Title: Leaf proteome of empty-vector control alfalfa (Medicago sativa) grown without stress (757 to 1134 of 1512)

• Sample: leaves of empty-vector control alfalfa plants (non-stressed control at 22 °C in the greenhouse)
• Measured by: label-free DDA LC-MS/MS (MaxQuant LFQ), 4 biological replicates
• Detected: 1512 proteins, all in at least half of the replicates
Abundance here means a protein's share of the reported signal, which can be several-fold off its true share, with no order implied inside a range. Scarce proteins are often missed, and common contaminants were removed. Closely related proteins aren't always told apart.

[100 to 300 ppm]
Gene,Name
11407964,"Putative initiation factor eIF-4 gamma, MA3"
11409201,Putative hydro-lyase
11417830,ATP synthase D chain
11422604,26S proteasome regulatory particle non-ATPase subunit 8
11423366,PsbP domain protein
11425201,Actin-97
11425405,"Guanine nucleotide-exchange protein, putative"
11426920,Methylenetetrahydrofolate dehydrogenase
11428376,fumarate hydratase
11429873,adenylate kinase
11430831,Pre-mRNA-processing factor 39
11434138,Phenylalanine ammonia-lyase
11435542,Methyltransferase type 11
11443082,Translocon-associated protein beta family-like protein
11443257,Beta-adaptin-like protein
25480792,Annexin
25483270,Carboxypeptidase
25484827,"Malate dehydrogenase [NADP], chloroplastic"
25484848,Coatomer subunit alpha
25485716,Photosystem II reaction center PsbP family protein
25488126,ABC-type xenobiotic transporter
25489848,Superoxide dismutase
25490146,tryptophan--tRNA ligase
25491371,Fatty acyl-CoA synthetase family protein
25493853,Eukaryotic translation initiation factor 5A
25495488,sulfate adenylyltransferase
25495943,Glutathione reductase
25500391,60S ribosomal L28-like protein
25500446,Transmembrane 9 superfamily member
MTR_2g008070,Complex III subunit VI

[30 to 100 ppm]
Gene,Description
11405197,Transducin/WD40 repeat protein
11405354,"U2 snRNP auxilliary factor, large subunit, splicing factor"
11405364,General substrate transporter
11405633,"Succinate dehydrogenase [ubiquinone] flavoprotein subunit, mitochondrial"
11405689,Pathogenesis-related protein bet V I family protein
11405917,Inositol-1-monophosphatase
11405937,"Lissencephaly type-1-like homology motif; CTLH, C-terminal to LisH motif; Nitrous oxide reductase, N-terminal; WD40-like; Quinonprotein alcohol dehydrogenase-like"
11405962,High mobility group (HMG)-box protein
11406810,Aldo/keto reductase family oxidoreductase
11407143,Anticodon-binding domain protein
11407391,ABC transporter B family protein
11407510,glutamate--tRNA ligase
11407606,Aspartic proteinase nepenthesin-like protein
11407634,RNA helicase
11407788,Long-chain acyl-CoA synthetase
11407982,Major intrinsic protein (MIP) family transporter
11408201,Eukaryotic translation initiation factor 3 subunit F
11408305,Major intrinsic protein (MIP) family transporter
11408726,HEAT
11408831,COP9 signalosome complex subunit 3
11409927,glutathione transferase
11409968,asparagine--tRNA ligase
11410040,Mog1/PsbP/DUF1795-like photosystem II reaction center PsbP family protein
11410121,3-hydroxyisobutyryl-CoA hydrolase
11410513,Arsenical pump-driving ATPase-like protein
11410839,Casein kinase II subunit alpha
11410860,Pre-mRNA-splicing factor SF2-like protein
11410895,Cystathionine beta-synthase (CBS) family protein
11410942,non-specific serine/threonine protein kinase
11411049,Fumarylacetoacetase
11411058,"Lethal leaf-spot protein, putative"
11411098,ERBB-3 BINDING PROTEIN 1
11411101,Plant/K24G6-12 protein
11411169,Putative splicing factor 3A subunit 1
11411366,Putative transcription factor C2H2 family
11411394,Aspartate aminotransferase family protein
11411686,Large ribosomal subunit protein bL27c
11411758,peptidylprolyl isomerase
11412115,L-ascorbate peroxidase
11412373,asparagine--tRNA ligase
11412497,"glucan endo-1,3-beta-D-glucosidase"
11412983,Putative 2-methylene-furan-3-one reductase
11414595,Calcium-dependent lipid-binding (CaLB domain) family protein
11414665,"Valine--tRNA ligase, mitochondrial"
11415233,LRR receptor-like kinase
11415720,26S proteasome non-ATPase regulatory subunit-like protein
11415900,Peroxidase
11415977,Membrane-associated 30 kDa protein
11415987,ABA-responsive protein
11416106,UDP-glucose 6-dehydrogenase
11416333,Light-harvesting complex I chlorophyll A/B-binding protein
11416394,Protein disulfide-isomerase LQY1
11417108,peptidylprolyl isomerase
11417285,dolichyl-diphosphooligosaccharide--protein glycotransferase
11417478,Ras-related protein Rab7
11417698,Protein LHCP TRANSLOCATION DEFECT
11417846,Polypyrimidine tract-binding-like protein
11417848,ubiquitinyl hydrolase 1
11417930,acetyl-CoA C-acyltransferase
11418009,Fasciclin domain protein
11418019,T-complex protein 1 subunit alpha
11418335,Mevalonate/galactokinase family protein
11418444,Outer envelope pore protein
11418586,glutamine--tRNA ligase
11418666,Actin-related protein 7
11418697,Putative transcription factor WD40-like family
11418834,Phospho-2-dehydro-3-deoxyheptonate aldolase
11419069,2-oxoadipate dioxygenase/decarboxylase
11419221,Beta-galactosidase
11419264,Armadillo/beta-catenin-like repeat protein
11419358,ATP-dependent Clp protease proteolytic subunit
11419675,Isocitrate dehydrogenase [NADP]
11419892,peptidylprolyl isomerase
11420052,Disease-resistance response protein
11420392,Macrophage migration inhibition factor-like protein
11420531,Acetylornithine deacetylase
11420575,"3-dehydroquinate synthase, chloroplastic"
11420892,NAD-dependent isocitrate dehydrogenase
11420905,T-complex protein 1 subunit eta
11420971,Coatomer subunit delta
11421539,"Mago nashi family, integral exon junction complex protein"
11421951,Putative PsbP family protein
11422349,Glutathione S-transferase
11422510,Canopy-like protein
11422541,"Cytochrome c1, heme protein"
11423209,argininosuccinate lyase
11423421,Peptidyl-prolyl cis-trans isomerase
11423680,DNA-binding protein alba protein
11423735,Low PSII accumulation protein
11424362,CBS/octicosapeptide/phox/Bemp1 (PB1) domain protein
11424367,transketolase
11424480,"Calcium-binding EF hand protein, putative"
11424728,Porin/voltage-dependent anion-selective channel protein
11424764,Putative H(+)-transporting two-sector ATPase
11424917,allantoinase
11424950,Dynamin 1E-like protein
11425639,Importin subunit alpha
11425675,26S proteasome non-ATPase regulatory subunit-like protein
11425676,Arabinose kinase-like protein
11426097,Long-chain-fatty-acid--CoA ligase
11426149,50S ribosomal protein L5P
11426151,Prohibitin
11426174,Urease accessory protein G
11426205,Ubiquitin carboxyl-terminal hydrolase
11426409,Lipoxygenase
11426510,"PAP fibrillin domain protein,expressed protein"
11427011,RNA helicase
11427061,Putative xanthoxin dehydrogenase
11427177,"Cyclin delta-3, putative"
11427291,Activator of 90 kDa heat shock ATPase-like protein
11427313,ER membrane protein complex subunit-like protein
11427568,Eukaryotic translation initiation factor 5
11428874,Xylulose kinase
11429153,non-specific serine/threonine protein kinase
11429551,Cytochrome P450 family monooxygenase
11429679,Polyadenylate-binding protein
11429687,indole-3-glycerol-phosphate synthase
11429907,2Fe-2S iron-sulfur cluster-binding domain protein
11429932,Eukaryotic translation initiation factor 3 subunit B
11430218,glycerol kinase
11430310,Histone H3
11430427,Lipoxygenase
11430732,Auxin transport protein BIG
11430909,Dirigent protein
11431125,Complex III subunit II
11431403,NADH:ubiquinone oxidoreductase protein
11431487,Putative glycosyltransferase 39
11431554,Cell division FtsZ-like protein
11431881,Pyruvate kinase
11431965,RNA helicase
11432210,Cytochrome P450 97B1
11432783,C-terminal processing peptidase
11433087,3-isopropylmalate dehydrogenase
11433214,Prostaglandin E synthase 2
11433283,"Putative WPP domain, leucine-rich repeat domain, L domain-containing protein"
11434130,Large ribosomal subunit protein eL24
11434133,RNA helicase
11434404,Homoserine kinase
11434619,soluble epoxide hydrolase
11434754,DnaJ heat shock amino-terminal domain protein
11434761,Malic enzyme
11434792,Carbohydrate-binding-like fold protein
11434831,Plastid developmental protein DAG
11434837,Ubiquitin thioesterase
11434910,Branched-chain-amino-acid aminotransferase
11434951,ADP-ribosylation factor-like protein A1D
11435291,"NADH-ubiquinone oxidoreductase 24 kDa subunit, putative"
11435356,Dihydroflavonol 4-reductase-like protein
11435782,Eukaryotic translation initiation factor iso4G
11435802,Multi-copper oxidase-like protein
11436086,Glycoside hydrolase family 3 protein
11436214,Putative THUMP domain-containing protein
11436291,Calnexin homolog
11436326,NEDD8-activating enzyme E1 catalytic subunit
11436464,fructokinase
11436499,Cysteine-rich RLK (Receptor-like kinase) protein
11436613,Sucrose-phosphate synthase
11436640,Plasma membrane ATPase
11436648,"Microtubule associated protein, MAP65/ASE1 family protein"
11436819,Ferrochelatase
11437083,Myosin heavy chain-like protein
11438007,"Heterogeneous nuclear ribonucleoprotein 27C, putative"
11438063,26S proteasome regulatory subunit 6B homolog
11438100,Peptidyl-prolyl cis-trans isomerase
11438484,Translocon at the outer envelope membrane ofs protein
11438534,phenylalanine--tRNA ligase
11438625,ATP phosphoribosyltransferase
11439410,Caffeoyl-CoA 3-O-methyltransferase
11440079,Pectinesterase
11440584,Actin filament bundling protein P-115-ABP
11440920,Aconitate hydratase
11440930,Bifunctional aspartate aminotransferase and glutamate/aspartate-prephenate aminotransferase
11441578,Putative cucumisin
11441854,Protease Do-like protein
11441958,Proteasome subunit beta
11442029,Putative spermatogenesis-associated protein
11442063,Putative transcription factor WD40-like family
11442126,CHUP1-like protein
11442185,Pyruvate dehydrogenase E1 component subunit beta
11442569,Proteasome subunit beta
11442689,Putative nucleoid-associated protein YbaB/EbfC family
11442733,NAD-dependent isocitrate dehydrogenase
11443228,L-ascorbate peroxidase
11443483,Histone H2A
11443591,Putative NADP-retinol dehydrogenase
11444035,Short-chain dehydrogenase/reductase
11444170,Putative rubber elongation factor
11445062,Putative nucleotide-binding alpha-beta plait domain-containing protein
11445217,"phosphoglucomutase (alpha-D-glucose-1,6-bisphosphate-dependent)"
11445313,"Transmembrane protein, putative"
11445706,Beta-glucosidase
11445769,Isocitrate dehydrogenase [NADP]
11445901,Pyrophosphate--fructose 6-phosphate 1-phosphotransferase subunit beta
11446238,Mitogen-activated protein kinase
11446328,Calcium-dependent lipid-binding (CaLB domain) family protein
11446570,NADP-dependent D-sorbitol-6-phosphate dehydrogenase
11446804,T-complex protein 1 subunit gamma
11446923,Malic enzyme
25479594,DUF3411 domain protein
25479953,DUF642 family protein
25480320,Glycoside hydrolase family 1 protein
25480479,Inositol-1-monophosphatase
25481145,Alpha/beta hydrolase family protein
25481877,"Serine/Threonine kinase, ABC1 family protein"
25482164,Proteasome subunit alpha type
25482205,"RNase L inhibitor ABC superfamily protein, putative"
25482216,Acyl:CoA ligase
25482249,"Photosystem I reaction center subunit psaK, chloroplastic"
25482356,Probable 6-phosphogluconolactonase
25483348,Eukaryotic translation initiation factor 3 subunit E
25483409,GTP-binding protein TypA/BipA
25483747,"Histidine--tRNA ligase, cytoplasmic"
25483759,Ubiquitin-conjugating enzyme
25483983,"ATPase, AAA-type, CDC48 protein"
25484005,60S ribosomal L12-like protein
25484216,60S ribosomal L23-like protein
25484855,Dual specificity protein phosphatase 4
25484956,Putative tetratricopeptide-like helical domain-containing protein
25484957,Dihydrolipoamide acetyltransferase component of pyruvate dehydrogenase complex
25485040,Putative PH domain-containing protein
25485056,NAD(P)-binding rossmann-fold protein
25485115,sulfate adenylyltransferase
25485142,Uncharacterized protein
25485150,"3-oxoacyl-[acyl-carrier-protein] synthase I, chloroplastic"
25485317,arginine--tRNA ligase
25485403,Glycosyltransferase
25485431,"Phosphatidylinositol-3,4,5-trisphosphate 3-phosphatase"
25485453,Fructose-bisphosphate aldolase
25485511,Ubiquitin receptor RAD23
25485515,Dihydrolipoamide acetyltransferase component of pyruvate dehydrogenase complex
25485634,"Transmembrane protein, putative"
25485698,methionine--tRNA ligase
25485754,Selenoprotein O
25486162,starch synthase
25486175,adenylyl-sulfate reductase (glutathione)
25486287,Protein ROOT HAIR DEFECTIVE 3 homolog
25486549,beta-ketoacyl-[acyl-carrier-protein] synthase I
25486951,Sulfurtransferase
25487252,Class I glutamine amidotransferase superfamily protein
25487335,Probable bifunctional methylthioribulose-1-phosphate dehydratase/enolase-phosphatase E1
25487370,NADPH-protochlorophyllide oxidoreductase
25487483,Magnesium transporter
25487863,4-coumarate:CoA ligase-like protein
25488097,Glyoxysomal fatty acid beta-oxidation MFP-A protein
25488224,ATP-dependent zinc metalloprotease FTSH protein
25488393,Peptidyl-prolyl cis-trans isomerase
25488599,CXE carboxylesterase
25488779,PsaB RNA-binding protein
25488993,Pyridoxal phosphate homeostasis protein
25489111,leucine--tRNA ligase
25489345,Putative pentapeptide
25489487,Purple acid phosphatase
25489510,Haloacid dehalogenase-like hydrolase
25489829,Chalcone-flavonone isomerase family protein
25489936,"3-oxo-delta(4,5)-steroid 5-beta-reductase-like protein"
25490097,Aspartate aminotransferase
25490120,Tocopherol cyclase
25490143,Malic enzyme
25490557,Aldo/keto reductase family oxidoreductase
25490724,Fasciclin-like arabinogalactan protein
25491018,Peroxidase
25491022,Tyrosine--tRNA ligase
25491117,Glycosyltransferase
25491133,Importin beta-like protein
25491136,Putative pentapeptide
25491318,Alba DNA/RNA-binding protein
25491331,3-isopropylmalate dehydratase
25491494,Uncharacterized protein
25492256,Photosystem I subunit O
25492353,Eukaryotic translation initiation factor 2c
25492357,Carboxypeptidase
25492545,RAB GTPase-like protein A1D
25492857,Calcium-binding EF-hand protein
25493075,Guanylate-binding family protein
25493175,Monothiol glutaredoxin-S17 protein
25493641,"3,5-epimerase/4-reductase"
25493803,Plasma membrane ATPase
25494019,Ribosomal protein S8
25494079,soluble epoxide hydrolase
25494369,Cullin-associated NEDD8-dissociated protein 1
25494380,"All-trans-retinol 13,14-reductase"
25495079,Pyruvate kinase
25495085,"Ferredoxin-thioredoxin reductase, variable chain"
25495271,phosphoribosylformylglycinamidine synthase
25495318,Chorismate mutase
25495400,Disease resistance protein (TIR-NBS-LRR class)
25496189,Glycosyltransferase
25496400,Mediator of RNA polymerase II transcription subunit 36a
25496982,Phosphotransferase
25497649,ABC transporter family F protein PpABCF protein
25498460,DUF247 domain protein
25498735,Glycosyltransferase
25498966,Histidine biosynthesis hisIE protein
25499577,RNA-binding (RRM/RBD/RNP motif) family protein
25499809,"Putative T-complex protein 1, zeta subunit"
25500029,Glycosyltransferase
25500097,Lysine--tRNA ligase
25500115,Heterogeneous nuclear ribonucleoprotein
25500188,glutamate--tRNA ligase
25500667,"Importin-alpha re-exporter, putative"
25500766,Glyoxylate/succinic semialdehyde reductase
25500932,Potassium efflux antiporter
25501353,protein-disulfide reductase
25501356,protein-disulfide reductase
25501556,Pinoresinol-lariciresinol reductase-like protein
25501634,Alpha/beta fold hydrolase
25501722,Lipoxygenase
25501749,"RW1-like protein, putative"
25501884,Haloacid dehalogenase-like hydrolase
25502158,"COP1-interactive protein, putative"
25502890,Kinesin-like protein for actin based movement protein
cope1,Coatomer subunit epsilon
CYP73A3,Trans-cinnamate 4-monooxygenase
FAAH,Fatty acid amide hydrolase
ftsz1,Cell division FtsZ-like protein
GGPPS,Geranylgeranyl pyrophosphate synthase
IAR34,Auxin conjugate hydrolase
MTR_0002s0590,Small ribosomal subunit protein uS4c
MTR_0002s0630,NADH dehydrogenase [ubiquinone] iron-sulfur protein 3
MTR_0025s0060,tripeptidyl-peptidase II
MTR_1g040195,Benzyl alcohol O-benzoyltransferase
MTR_1g044720,Pre-mRNA-processing factor 19
MTR_1g116270,glutathione transferase
MTR_2g009690,Dynamin 3A-like protein
MTR_2g020310,ATP synthase protein
MTR_2g079030,Protein DETOXIFICATION
MTR_2g095320,"ATPase, AAA-type, CDC48 protein"
MTR_3g058540,leucine--tRNA ligase
MTR_3g064940,Importin-like protein
MTR_3g101630,"Protein TIC 22, chloroplastic"
MTR_4g036220,Nod factor-binding lectin-nucleotide phosphohydrolase
MTR_4g074480,Anamorsin homolog
MTR_4g078200,Prohibitin
MTR_4g083150,"Putative nucleotide-binding alpha-beta plait domain, nuclear transport factor 2, NTF2-like protein"
MTR_4g098890,non-specific serine/threonine protein kinase
MTR_4g125970,RNA helicase
MTR_4g132270,lactoylglutathione lyase
MTR_5g029640,RNA recognition motif
MTR_6g092180,DUF3456 domain protein
MTR_7g006260,Phosphoenolpyruvate carboxylase-like protein
MTR_7g053180,60S ribosomal protein L32-1
MTR_7g079490,UDP-arabinopyranose mutase
MTR_7g085240,Ricin-type beta-trefoil lectin domain protein
MTR_8g032340,Signal recognition particle receptor FtsY
MTR_8g098350,Glutamate--cysteine ligase
rps8,Small ribosomal subunit protein uS8c
SEO-F2,"Putative thioredoxin-like, sieve element occlusion"
TIL,Temperature-induced lipocalin